# Carboxylesterase 20 (CXE20) in Arabidopsis thaliana

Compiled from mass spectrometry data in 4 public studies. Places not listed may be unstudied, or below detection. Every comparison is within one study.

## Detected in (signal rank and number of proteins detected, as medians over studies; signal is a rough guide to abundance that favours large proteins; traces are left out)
root	no. 3300 of 5700 (2 studies, 3200 to 3400)
seedling	no. 4200 of 6100 (1 study)

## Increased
Arabidopsis thaliana Col-0 plants; nitrogen starvation vs control with nitrogen: 2.5-fold (n=4)
Arabidopsis thaliana plants; nitrogen starvation vs control with nitrogen, in atg7 knockout: 3.5-fold (n=4)